== Prostaglandin F2 receptor inhibitor (PTGFRN), Canis lupus [A0A5F4CVB7] ==

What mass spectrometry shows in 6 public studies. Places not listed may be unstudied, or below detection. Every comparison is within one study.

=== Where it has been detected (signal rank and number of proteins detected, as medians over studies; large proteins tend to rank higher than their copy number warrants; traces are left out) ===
• mammary tumor | #320 of 2000 (1 study)
• endothelial colony-forming cells | #650 of 7200 (1 study)

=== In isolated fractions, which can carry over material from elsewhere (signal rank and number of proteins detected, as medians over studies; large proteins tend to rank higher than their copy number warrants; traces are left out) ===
• MDCK cells, extracellular vesicles | #15 of 680 (2 studies, 8 to 22)
• dog uterine stromal cells, extracellular vesicles | #36 of 2200 (1 study)

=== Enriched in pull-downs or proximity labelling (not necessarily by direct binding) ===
• Pals1-APEX2-EGFP with H2O2 (0 min) vs no-peroxide control, in streptavidin pull-downs of APEX2 proximity-labelled proteins from MDCK-II cells: 8.5x (n=3)